Title: Arabidopsis thaliana At4g14600 Bet1-like protein At4g14600

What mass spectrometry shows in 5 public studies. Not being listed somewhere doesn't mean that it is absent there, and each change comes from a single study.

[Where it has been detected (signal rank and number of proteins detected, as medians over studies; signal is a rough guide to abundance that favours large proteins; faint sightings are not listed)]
- seed  rank 2200 of 7800 (1 study)
- whole plant  rank 4000 of 10000 (1 study)

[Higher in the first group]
- pNHP1 line vs wild type [leaves of 28-day-old Arabidopsis thaliana plants]: 5.7× (n=3)
- pNHP2 line vs wild type [leaves of 28-day-old Arabidopsis thaliana plants]: 5.7× (n=3)

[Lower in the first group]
- imbibed (48 h) vs after-ripened seeds, monosomal fraction [seeds of Arabidopsis thaliana accession Col-0]: 4.4× (n=3)
- imbibed (48 h) vs after-ripened seeds, monosomal fraction [seeds of Arabidopsis thaliana accession Cvi-0]: 3.6× (n=3)
- carbon starvation vs control with carbon [Arabidopsis thaliana Col-0 plants]: 1.8× (n=4)
- carbon starvation vs control with carbon, in atg5 knockout [Arabidopsis thaliana plants]: 1.6× (n=4)
- nitrogen starvation vs control with nitrogen, in atg5 knockout [Arabidopsis thaliana plants]: 2.8× (n=4)
- carbon starvation vs control with carbon, in atg7 knockout [Arabidopsis thaliana plants]: 2.1× (n=4); this study has 2 more such comparisons